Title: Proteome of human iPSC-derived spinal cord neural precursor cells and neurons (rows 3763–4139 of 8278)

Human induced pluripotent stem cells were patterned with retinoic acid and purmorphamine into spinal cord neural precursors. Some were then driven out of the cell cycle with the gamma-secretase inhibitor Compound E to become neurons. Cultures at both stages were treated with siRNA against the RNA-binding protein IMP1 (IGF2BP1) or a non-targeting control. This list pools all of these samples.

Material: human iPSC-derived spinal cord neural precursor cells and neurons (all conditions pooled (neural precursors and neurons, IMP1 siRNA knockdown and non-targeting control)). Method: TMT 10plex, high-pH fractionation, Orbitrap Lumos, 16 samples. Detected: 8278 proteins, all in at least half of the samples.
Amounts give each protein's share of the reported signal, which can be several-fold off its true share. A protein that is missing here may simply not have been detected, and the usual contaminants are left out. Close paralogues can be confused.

Transcription initiation factor TFIID subunit 1 (TAF1): 62 ppm, seen in 15 of 16; Nucleoporin NUP35 (NUP35): 62 ppm; Adhesion G protein-coupled receptor B3 (ADGRB3): 62 ppm; Coiled-coil domain-containing protein 12 (CCDC12): 61 ppm; AF4/FMR2 family member 4 (AFF4): 61 ppm; Mitochondrial dynamics protein MIEF1 (MIEF1): 61 ppm; Coiled-coil domain-containing protein 85C (CCDC85C): 61 ppm; Origin recognition complex subunit 4 (ORC4): 61 ppm; Sal-like protein 1 (SALL1): 61 ppm, seen in 14 of 16; KH domain-containing, RNA-binding, signal transduction-associated protein 2 (KHDRBS2): 61 ppm; Male-specific lethal 1 homolog (MSL1): 61 ppm; NADH dehydrogenase [ubiquinone] 1 alpha subcomplex assembly factor 2 (NDUFAF2): 61 ppm; RNA-binding protein 3 (RBM3): 61 ppm; Zinc finger FYVE domain-containing protein 26 (ZFYVE26): 61 ppm; Stathmin-2 (STMN2): 61 ppm; Cysteine-rich secretory protein LCCL domain-containing 1 (CRISPLD1): 61 ppm; Mitogen-activated protein kinase 14 (MAPK14): 61 ppm; ADP-dependent glucokinase (ADPGK): 61 ppm; Visinin-like protein 1 (VSNL1): 61 ppm; General transcription and DNA repair factor IIH helicase subunit XPD (ERCC2): 61 ppm.
WW domain-binding protein 2 (WBP2): 61 ppm; Cullin-7 (CUL7): 61 ppm; Alpha-globin transcription factor CP2 (TFCP2): 61 ppm; ATPase family gene 2 protein homolog A (AFG2A): 61 ppm; Ubiquitin-protein ligase E3C (UBE3C): 61 ppm; Ribosomal protein uL30-like (RPL7L1): 61 ppm; All-trans-retinol 13,14-reductase (RETSAT): 61 ppm; WD repeat-containing protein 91 (WDR91): 61 ppm; Neurotrimin (NTM): 61 ppm; Serine beta-lactamase-like protein LACTB, mitochondrial (LACTB): 61 ppm; N-alpha-acetyltransferase 16, NatA auxiliary subunit (NAA16): 61 ppm; Serine/threonine-protein phosphatase 6 regulatory ankyrin repeat subunit A (ANKRD28): 61 ppm; Ganglioside GM2 activator (GM2A): 61 ppm; Trafficking protein particle complex subunit 12 (TRAPPC12): 61 ppm; Small ribosomal subunit protein bS6m (MRPS6): 61 ppm, seen in 15 of 16; Surfeit locus protein 6 (SURF6): 61 ppm; Tetratricopeptide repeat protein 13 (TTC13): 61 ppm; Nascent polypeptide-associated complex subunit alpha (NACA): 61 ppm; AP-3 complex subunit sigma-1 (AP3S1): 61 ppm; Malonyl-CoA-acyl carrier protein transacylase, mitochondrial (MCAT): 61 ppm.
DnaJ homolog subfamily C member 17 (DNAJC17): 60 ppm; Methylosome protein WDR77 (WDR77): 60 ppm; Methionine-R-sulfoxide reductase B2, mitochondrial (MSRB2): 60 ppm; Serine/threonine-protein kinase PAK 4 (PAK4): 60 ppm; Phosphoribosyl pyrophosphate synthase-associated protein 1 (PRPSAP1): 60 ppm; Proteasome inhibitor PI31 subunit (PSMF1): 60 ppm; Leucine-rich repeat flightless-interacting protein 2 (LRRFIP2): 60 ppm; Apoptosis-stimulating of p53 protein 2 (TP53BP2): 60 ppm, seen in 15 of 16; Bromodomain adjacent to zinc finger domain protein 1A (BAZ1A): 60 ppm; RNA-binding protein 42 (RBM42): 60 ppm; 1-acyl-sn-glycerol-3-phosphate acyltransferase gamma (AGPAT3): 60 ppm, seen in 15 of 16; Beta-centractin (ACTR1B): 60 ppm; Inositol polyphosphate 5-phosphatase K (INPP5K): 60 ppm, seen in 15 of 16; Signal-induced proliferation-associated 1-like protein 1 (SIPA1L1): 60 ppm, seen in 8 of 16; Transcription regulator protein BACH1 (BACH1): 60 ppm; Histone-lysine N-methyltransferase 2B (KMT2B): 60 ppm; Ras-related protein Rab-12 (RAB12): 60 ppm; Conserved oligomeric Golgi complex subunit 5 (COG5): 60 ppm; Mothers against decapentaplegic homolog 2 (SMAD2): 60 ppm; Sec1 family domain-containing protein 2 (SCFD2): 60 ppm.
Lymphocyte antigen 6H (LY6H): 60 ppm; Dedicator of cytokinesis protein 3 (DOCK3): 60 ppm; Hippocalcin-like protein 4 (HPCAL4): 60 ppm; Multiple epidermal growth factor-like domains protein 8 (MEGF8): 60 ppm; Pre-mRNA-splicing factor SLU7 (SLU7): 60 ppm; Polypeptide N-acetylgalactosaminyltransferase 1 (GALNT1): 60 ppm; F-box only protein 38 (FBXO38): 60 ppm, seen in 15 of 16; ATP-dependent RNA helicase DDX51 (DDX51): 60 ppm; Small ribosomal subunit protein eS28 (RPS28): 60 ppm; Thioredoxin-like protein 4A (TXNL4A): 60 ppm; Lipid droplet-regulating VLDL assembly factor AUP1 (AUP1): 60 ppm; Armadillo repeat-containing X-linked protein 2 (ARMCX2): 60 ppm; Peptidyl-prolyl cis-trans isomerase FKBP7 (FKBP7): 60 ppm; Mitochondrial outer membrane protein SLC25A46 (SLC25A46): 60 ppm; Cadherin-11 (CDH11): 60 ppm; Zinc finger protein 800 (ZNF800): 60 ppm; Vacuolar protein sorting-associated protein 37B (VPS37B): 60 ppm, seen in 15 of 16; CD151 antigen (CD151): 60 ppm, seen in 15 of 16; Serine/threonine-protein phosphatase CPPED1 (CPPED1): 60 ppm; Mitofusin-1 (MFN1): 60 ppm.
Small glutamine-rich tetratricopeptide repeat-containing protein beta (SGTB): 60 ppm; Sex comb on midleg-like protein 2 (SCML2): 59 ppm; Protein GPR107 (GPR107): 59 ppm; CB1 cannabinoid receptor-interacting protein 1 (CNRIP1): 59 ppm; Inactive C-alpha-formylglycine-generating enzyme 2 (SUMF2): 59 ppm; Galactokinase (GALK1): 59 ppm; Arylsulfatase A (ARSA): 59 ppm; Syntaxin-6 (STX6): 59 ppm; Ubiquitin carboxyl-terminal hydrolase 3 (USP3): 59 ppm; Dehydrogenase/reductase SDR family member 1 (DHRS1): 59 ppm; DCN1-like protein 5 (DCUN1D5): 59 ppm; DnaJ homolog subfamily B member 2 (DNAJB2): 59 ppm; Vascular endothelial zinc finger 1 (VEZF1): 59 ppm; Macrophage-capping protein (CAPG): 59 ppm; Sulfite oxidase, mitochondrial (SUOX): 59 ppm; Elongator complex protein 2 (ELP2): 59 ppm; Zinc finger protein 148 (ZNF148): 59 ppm, seen in 15 of 16; Low-density lipoprotein receptor (LDLR): 59 ppm; Mesoderm-specific transcript homolog protein (MEST): 59 ppm; GPI-anchor transamidase (PIGK): 59 ppm.
Ras-related protein Rab-33A (RAB33A): 59 ppm; Ras-related protein Rab-3A (RAB3A): 59 ppm; Cytochrome b-c1 complex subunit 6, mitochondrial (UQCRH): 59 ppm; Zinc finger X-chromosomal protein (ZFX): 59 ppm; MAP kinase-activated protein kinase 2 (MAPKAPK2): 59 ppm; FERM domain-containing protein 5 (FRMD5): 59 ppm; U4/U6.U5 small nuclear ribonucleoprotein 27 kDa protein (SNRNP27): 59 ppm, seen in 15 of 16; RAC-beta serine/threonine-protein kinase (AKT2): 59 ppm, seen in 15 of 16; Ras suppressor protein 1 (RSU1): 59 ppm; Tetratricopeptide repeat protein 7B (TTC7B): 59 ppm; Calcium uptake protein 2, mitochondrial (MICU2): 59 ppm; Late secretory pathway protein AVL9 homolog (AVL9): 59 ppm; Putative monooxygenase p33MONOX (KIAA1191): 59 ppm; Testis-expressed protein 2 (TEX2): 59 ppm; Acyl carrier protein, mitochondrial (NDUFAB1): 59 ppm; Survival motor neuron protein (SMN1): 59 ppm; Ras-related protein Rab-24 (RAB24): 59 ppm; Transcription initiation factor IIE subunit beta (GTF2E2): 59 ppm; SH3-containing GRB2-like protein 3-interacting protein 1 (SGIP1): 59 ppm; Cyclic AMP-dependent transcription factor ATF-2 (ATF2): 59 ppm.
Dynein light chain Tctex-type 1 (DYNLT1): 59 ppm; Chromodomain-helicase-DNA-binding protein 9 (CHD9): 58 ppm; Splicing factor 3B subunit 5 (SF3B5): 58 ppm; Pyridoxal kinase (PDXK): 58 ppm; GPI-anchor transamidase component PIGU (PIGU): 58 ppm; E3 ubiquitin-protein ligase HECTD3 (HECTD3): 58 ppm; Zinc finger and SCAN domain-containing protein 18 (ZSCAN18): 58 ppm; 3-oxoacyl-[acyl-carrier-protein] reductase (CBR4): 58 ppm; Guanine nucleotide-binding protein G(I)/G(S)/G(O) subunit gamma-12 (GNG12): 58 ppm, seen in 15 of 16; RNA-binding protein MEX3A (MEX3A): 58 ppm; BPTF-associated chromatin complex component 1 (BACC1): 58 ppm; Syntaxin-4 (STX4): 58 ppm; ATP-dependent RNA helicase DDX3Y (DDX3Y): 58 ppm; Transcriptional regulator Kaiso (ZBTB33): 58 ppm; Phosphoenolpyruvate carboxykinase [GTP], mitochondrial (PCK2): 58 ppm; B-cell CLL/lymphoma 7 protein family member A (BCL7A): 58 ppm; ADP-ribosylation factor-like protein 1 (ARL1): 58 ppm; Tetratricopeptide repeat protein 17 (TTC17): 58 ppm; DENN domain-containing protein 2A (DENND2A): 58 ppm; Queuine tRNA-ribosyltransferase catalytic subunit 1 (QTRT1): 58 ppm.
Calcium uniporter protein, mitochondrial (MCU): 58 ppm; Transcription factor p65 (RELA): 58 ppm; 5'-AMP-activated protein kinase catalytic subunit alpha-1 (PRKAA1): 58 ppm; RNA-binding protein PNO1 (PNO1): 58 ppm; Gem-associated protein 4 (GEMIN4): 58 ppm; PDZ and LIM domain protein 3 (PDLIM3): 58 ppm; Putative divalent cation/proton antiporter TMEM165 (TMEM165): 58 ppm; Telomere length regulation protein TEL2 homolog (TELO2): 58 ppm; Integrator complex subunit 5 (INTS5): 58 ppm; Target of Myb1 membrane trafficking protein (TOM1): 58 ppm; IgLON family member 5 (IGLON5): 58 ppm; Sperm-associated antigen 7 (SPAG7): 58 ppm; Ubiquitin carboxyl-terminal hydrolase isozyme L3 (UCHL3): 58 ppm; E3 ubiquitin-protein ligase TRIM71 (TRIM71): 58 ppm, seen in 8 of 16; Intracellular hyaluronan-binding protein 4 (HABP4): 58 ppm; Unconventional prefoldin RPB5 interactor 1 (URI1): 58 ppm; Septin-10 (SEPTIN10): 58 ppm; [Pyruvate dehydrogenase (acetyl-transferring)] kinase isozyme 1, mitochondrial (PDK1): 58 ppm; Isoamyl acetate-hydrolyzing esterase 1 homolog (IAH1): 58 ppm; Prolyl 3-hydroxylase OGFOD1 (OGFOD1): 58 ppm.
Repulsive guidance molecule A (RGMA): 58 ppm; Zinc finger protein 644 (ZNF644): 58 ppm; SH2 domain-containing adapter protein D (SHD): 58 ppm; Nuclease EXOG, mitochondrial (EXOG): 58 ppm; Protein C-mannosyl-transferase DPY19L3 (DPY19L3): 58 ppm; Tyrosyl-DNA phosphodiesterase 1 (TDP1): 58 ppm, seen in 15 of 16; Calcium load-activated calcium channel (TMCO1): 58 ppm; Lymphokine-activated killer T-cell-originated protein kinase (PBK): 58 ppm; Nicotinate-nucleotide pyrophosphorylase [carboxylating] (QPRT): 57 ppm; Poly(rC)-binding protein 4 (PCBP4): 57 ppm; Glutamyl-tRNA(Gln) amidotransferase subunit B, mitochondrial (GATB): 57 ppm; Beta-glucuronidase (GUSB): 57 ppm, seen in 14 of 16; Integrator complex subunit 8 (INTS8): 57 ppm; Phosphatidylinositol 4-kinase beta (PI4KB): 57 ppm; Large ribosomal subunit protein mL50 (MRPL50): 57 ppm; Diacylglycerol lipase-beta (DAGLB): 57 ppm; Protein C-mannosyl-transferase DPY19L1 (DPY19L1): 57 ppm; NEDD4-like E3 ubiquitin-protein ligase WWP2 (WWP2): 57 ppm; 1-phosphatidylinositol 4,5-bisphosphate phosphodiesterase eta-1 (PLCH1): 57 ppm; DNA mismatch repair protein Mlh1 (MLH1): 57 ppm.
Glucose-induced degradation protein 8 homolog (GID8): 57 ppm; Neurogenic locus notch homolog protein 3 (NOTCH3): 57 ppm, seen in 14 of 16; Phosphomannomutase 2 (PMM2): 57 ppm; Histone-binding protein RBBP7 (RBBP7): 57 ppm; Outer dense fiber protein 2 (ODF2): 57 ppm; Kinetochore protein NDC80 homolog (NDC80): 57 ppm; Contactin-4 (CNTN4): 57 ppm, seen in 8 of 16; Cartilage-associated protein (CRTAP): 57 ppm, seen in 15 of 16; Microprocessor complex subunit DGCR8 (DGCR8): 57 ppm; Elongin-C (ELOC): 57 ppm; Exostosin-like 3 (EXTL3): 57 ppm; Histone lysine demethylase PHF8 (PHF8): 57 ppm; Cyclin-dependent kinase 16 (CDK16): 57 ppm; Mitogen-activated protein kinase 7 (MAPK7): 57 ppm; Zinc finger protein 24 (ZNF24): 57 ppm; ADP-ribose glycohydrolase OARD1 (OARD1): 57 ppm; Protein arginine methyltransferase NDUFAF7, mitochondrial (NDUFAF7): 57 ppm; Persulfide dioxygenase ETHE1, mitochondrial (ETHE1): 57 ppm; PHD finger protein 12 (PHF12): 57 ppm; Small ribosomal subunit protein mS26 (MRPS26): 57 ppm.
Auxilin (DNAJC6): 57 ppm; Reticulophagy regulator 3 (RETREG3): 57 ppm; TBC1 domain family member 17 (TBC1D17): 57 ppm; Neurocan core protein (NCAN): 57 ppm; Breast cancer anti-estrogen resistance protein 1 (BCAR1): 57 ppm; Uveal autoantigen with coiled-coil domains and ankyrin repeats (UACA): 57 ppm, seen in 14 of 16; Polycomb protein SUZ12 (SUZ12): 57 ppm; Transmembrane protein 126A (TMEM126A): 57 ppm; Torsin-1A (TOR1A): 57 ppm; Nuclear transcription factor Y subunit gamma (NFYC): 57 ppm; Splicing factor, suppressor of white-apricot homolog (SFSWAP): 57 ppm; Patatin-like phospholipase domain-containing protein 6 (PNPLA6): 57 ppm; Zinc finger CCCH-type with G patch domain-containing protein (ZGPAT): 57 ppm; Cytochrome b-245 chaperone 1 (CYBC1): 57 ppm; Actin-related protein 2/3 complex subunit 1B (ARPC1B): 57 ppm; Acetyl-coenzyme A synthetase 2-like, mitochondrial (ACSS1): 56 ppm, seen in 8 of 16; Ras-related protein Ral-B (RALB): 56 ppm; TNF receptor-associated factor 3 (TRAF3): 56 ppm, seen in 14 of 16; Zinc finger protein Rlf (RLF): 56 ppm; Adhesion G protein-coupled receptor B1 (ADGRB1): 56 ppm, seen in 15 of 16.
Plasminogen receptor (KT) (PLGRKT): 56 ppm; Lysosomal acid lipase/cholesteryl ester hydrolase (LIPA): 56 ppm; Epsin-2 (EPN2): 56 ppm; Cytochrome c oxidase subunit 7A2-like, mitochondrial (COX7A2L): 56 ppm; B-cell CLL/lymphoma 9 protein (BCL9): 56 ppm; Sodium/calcium exchanger 2 (SLC8A2): 56 ppm; Metal-response element-binding transcription factor 2 (MTF2): 56 ppm; ADP/ATP translocase 1 (SLC25A4): 56 ppm; Synaptojanin-2-binding protein (SYNJ2BP): 56 ppm; Serine incorporator 1 (SERINC1): 56 ppm; Glutamyl-tRNA(Gln) amidotransferase subunit A, mitochondrial (QRSL1): 56 ppm; Dr1-associated corepressor (DRAP1): 56 ppm; Vacuolar protein sorting-associated protein 41 homolog (VPS41): 56 ppm; Vesicle transport protein USE1 (USE1): 56 ppm; Zinc finger CCHC domain-containing protein 17 (ZCCHC17): 56 ppm; tRNA (34-2'-O)-methyltransferase regulator WDR6 (WDR6): 56 ppm; Synaptotagmin-11 (SYT11): 56 ppm; Large ribosomal subunit protein uL24 (RPL26): 56 ppm; Ras-related protein Rab-8A (RAB8A): 56 ppm, seen in 15 of 16; Ubiquilin-1 (UBQLN1): 56 ppm.
Kinesin-like protein KIF11 (KIF11): 56 ppm; Protein phosphatase Slingshot homolog 2 (SSH2): 56 ppm; E3 ubiquitin-protein ligase MARCHF5 (MARCHF5): 56 ppm; Tyrosine-protein kinase ABL1 (ABL1): 56 ppm; General transcription factor IIE subunit 1 (GTF2E1): 56 ppm; PWWP domain-containing protein 2A (PWWP2A): 56 ppm, seen in 15 of 16; DNA repair protein XRCC4 (XRCC4): 56 ppm, seen in 15 of 16; COMM domain-containing protein 4 (COMMD4): 56 ppm; Iron-sulfur cluster assembly factor IBA57, mitochondrial (IBA57): 56 ppm; Core-binding factor subunit beta (CBFB): 56 ppm; Cysteine desulfurase (NFS1): 56 ppm; Alpha-mannosidase 2x (MAN2A2): 56 ppm, seen in 15 of 16; Testis-expressed protein 264 (TEX264): 56 ppm; Calretinin (CALB2): 56 ppm, seen in 14 of 16; Ribosomal oxygenase 1 (RIOX1): 56 ppm; Protein CIP2A (CIP2A): 56 ppm; Solute carrier family 2, facilitated glucose transporter member 3 (SLC2A3): 56 ppm; Fasciculation and elongation protein zeta-1 (FEZ1): 56 ppm; E3 ubiquitin/ISG15 ligase TRIM25 (TRIM25): 56 ppm, seen in 14 of 16; Acyl-coenzyme A thioesterase 13 (ACOT13): 56 ppm.
Legumain (LGMN): 56 ppm; Ubiquitin-like FUBI-ribosomal protein eS30 fusion protein (FAU): 56 ppm; Acyl-CoA-binding domain-containing protein 7 (ACBD7): 56 ppm, seen in 14 of 16; Ras-related protein Rab-9A (RAB9A): 56 ppm; Integrator complex subunit 11 (INTS11): 55 ppm; UDP-glucose:glycoprotein glucosyltransferase 2 (UGGT2): 55 ppm, seen in 15 of 16; Ras-related protein Rap-1A (RAP1A): 55 ppm; Threonylcarbamoyladenosine tRNA methylthiotransferase (CDKAL1): 55 ppm; Small COPII coat GTPase SAR1A (SAR1A): 55 ppm; Ribosome-recycling factor, mitochondrial (MRRF): 55 ppm; Leucine-rich repeat neuronal protein 1 (LRRN1): 55 ppm; HEAT repeat-containing protein 3 (HEATR3): 55 ppm, seen in 15 of 16; DCN1-like protein 3 (DCUN1D3): 55 ppm; Protein SCAI (SCAI): 55 ppm; CD276 antigen (CD276): 55 ppm; RNA 3'-terminal phosphate cyclase-like protein (RCL1): 55 ppm; Carnitine O-palmitoyltransferase 1, liver isoform (CPT1A): 55 ppm, seen in 15 of 16; Peptidyl-tRNA hydrolase 2, mitochondrial (PTRH2): 55 ppm; Probable RNA-binding protein 19 (RBM19): 55 ppm; Adenosylhomocysteinase 3 (AHCYL2): 55 ppm.
Glycogenin-1 (GYG1): 55 ppm; Ribose-phosphate pyrophosphokinase 1 (PRPS1): 55 ppm; WD repeat-containing protein 81 (WDR81): 55 ppm; Tubulin gamma-1 chain (TUBG1): 55 ppm; Nuclear receptor coactivator 2 (NCOA2): 55 ppm; Probable cytosolic iron-sulfur protein assembly protein CIAO1 (CIAO1): 55 ppm; Phosphorylated adapter RNA export protein (PHAX): 55 ppm; Large neutral amino acids transporter small subunit 4 (SLC43A2): 55 ppm; Origin recognition complex subunit 5 (ORC5): 55 ppm, seen in 15 of 16; Neuropilin-1 (NRP1): 55 ppm; Myelin transcription factor 1-like protein (MYT1L): 55 ppm; Non-structural maintenance of chromosomes element 4 homolog A (NSMCE4A): 55 ppm; ERC protein 2 (ERC2): 55 ppm; Histone chaperone ASF1A (ASF1A): 55 ppm; Inhibitor of nuclear factor kappa-B kinase subunit alpha (CHUK): 55 ppm; Iduronate 2-sulfatase (IDS): 55 ppm; Synaptosomal-associated protein 23 (SNAP23): 55 ppm; Probable ATP-dependent RNA helicase DDX10 (DDX10): 55 ppm; Probable U3 small nucleolar RNA-associated protein 11 (UTP11): 55 ppm; Protein EFR3 homolog B (EFR3B): 55 ppm.
NADH dehydrogenase [ubiquinone] 1 beta subcomplex subunit 5, mitochondrial (NDUFB5): 55 ppm, seen in 15 of 16; RILP-like protein 1 (RILPL1): 55 ppm; Zinc finger C4H2 domain-containing protein (ZC4H2): 55 ppm; CD63 antigen (CD63): 55 ppm; BBSome complex member BBS2 (BBS2): 55 ppm; Phosphatidylinositol 5-phosphate 4-kinase type-2 alpha (PIP4K2A): 55 ppm; Volume-regulated anion channel subunit LRRC8D (LRRC8D): 55 ppm; Caytaxin (ATCAY): 55 ppm; Protein transport protein Sec61 subunit beta (SEC61B): 55 ppm; Pumilio homolog 2 (PUM2): 55 ppm; Spectrin beta chain, erythrocytic (SPTB): 55 ppm, seen in 8 of 16; Stromal interaction molecule 2 (STIM2): 54 ppm, seen in 15 of 16; Tyrosine-protein phosphatase non-receptor type 9 (PTPN9): 54 ppm; Surfeit locus protein 4 (SURF4): 54 ppm; Large ribosomal subunit protein mL53 (MRPL53): 54 ppm; Protein furry homolog (FRY): 54 ppm; [Pyruvate dehydrogenase (acetyl-transferring)] kinase isozyme 3, mitochondrial (PDK3): 54 ppm; Protein canopy homolog 4 (CNPY4): 54 ppm; Phosphatidylinositol 4,5-bisphosphate 3-kinase catalytic subunit alpha isoform (PIK3CA): 54 ppm; Mitochondrial import inner membrane translocase subunit Tim9 (TIMM9): 54 ppm.
Ephrin type-A receptor 2 (EPHA2): 54 ppm; Zinc finger protein-like 1 (ZFPL1): 54 ppm; Cyclin-T2 (CCNT2): 54 ppm; Calcium-binding protein 39-like (CAB39L): 54 ppm; Ribulose-phosphate 3-epimerase (RPE): 54 ppm; Nicotinamide/nicotinic acid mononucleotide adenylyltransferase 1 (NMNAT1): 54 ppm; Pyrroline-5-carboxylate reductase 1, mitochondrial (PYCR1): 54 ppm; Aftiphilin (AFTPH): 54 ppm; Atypical kinase COQ8B, mitochondrial (COQ8B): 54 ppm; Phospholipid-transporting ATPase ABCA3 (ABCA3): 54 ppm; Pre-mRNA-splicing factor 18 (PRPF18): 54 ppm; Zinc finger protein 516 (ZNF516): 54 ppm; Serine/arginine-rich splicing factor 12 (SRSF12): 54 ppm; GPALPP motifs-containing protein 1 (GPALPP1): 54 ppm; LON peptidase N-terminal domain and RING finger protein 2 (LONRF2): 54 ppm; Myc-associated zinc finger protein (MAZ): 54 ppm; PR domain zinc finger protein 10 (PRDM10): 54 ppm; Sodium/calcium exchanger 1 (SLC8A1): 54 ppm; Exosome complex component RRP4 (EXOSC2): 54 ppm; Lariat debranching enzyme (DBR1): 54 ppm.
E3 SUMO-protein ligase CBX4 (CBX4): 54 ppm; Endophilin-A3 (SH3GL3): 54 ppm; Obscurin-like protein 1 (OBSL1): 54 ppm; MAGUK p55 subfamily member 3 (MPP3): 54 ppm; HAUS augmin-like complex subunit 6 (HAUS6): 54 ppm; Actin-binding protein WASF3 (WASF3): 54 ppm; 3-ketodihydrosphingosine reductase (KDSR): 54 ppm; Hsp90 co-chaperone Cdc37-like 1 (CDC37L1): 54 ppm; Cytochrome c oxidase assembly factor 6 homolog (COA6): 54 ppm; Large ribosomal subunit protein uL22m (MRPL22): 54 ppm; Thiopurine S-methyltransferase (TPMT): 54 ppm; Protein tweety homolog 1 (TTYH1): 54 ppm; Isocitrate dehydrogenase [NAD] subunit gamma, mitochondrial (IDH3G): 54 ppm; HEAT repeat-containing protein 5A (HEATR5A): 54 ppm, seen in 8 of 16; Translation initiation factor IF-2, mitochondrial (MTIF2): 54 ppm, seen in 15 of 16; Protein DPCD (DPCD): 53 ppm; Protein HEXIM1 (HEXIM1): 53 ppm; Paraneoplastic antigen Ma2 (PNMA2): 53 ppm; Protein FAM98A (FAM98A): 53 ppm; Signal-induced proliferation-associated 1-like protein 3 (SIPA1L3): 53 ppm.
Mitochondrial chaperone BCS1 (BCS1L): 53 ppm; Sodium bicarbonate cotransporter 3 (SLC4A7): 53 ppm, seen in 14 of 16; Brefeldin A-inhibited guanine nucleotide-exchange protein 3 (ARFGEF3): 53 ppm; Multiple epidermal growth factor-like domains protein 9 (MEGF9): 53 ppm; Numb-like protein (NUMBL): 53 ppm; Pleckstrin homology-like domain family A member 1 (PHLDA1): 53 ppm; Dehydrogenase/reductase SDR family member 7B (DHRS7B): 53 ppm; Adenylate cyclase type 6 (ADCY6): 53 ppm; Glycerol-3-phosphate acyltransferase 4 (GPAT4): 53 ppm; Ubiquinol-cytochrome c reductase complex assembly factor 2 (UQCC2): 53 ppm; Protein Smaug homolog 2 (SAMD4B): 53 ppm; Intraflagellar transport protein 56 (IFT56): 53 ppm; ER lumen protein-retaining receptor 1 (KDELR1): 53 ppm; Diphthine methyl ester synthase (DPH5): 53 ppm; Membrane-bound acylglycerophosphatidylinositol O-acyltransferase MBOAT7 (MBOAT7): 53 ppm; Cortactin-binding protein 2 (CTTNBP2): 53 ppm; BolA-like protein 2 (BOLA2): 53 ppm.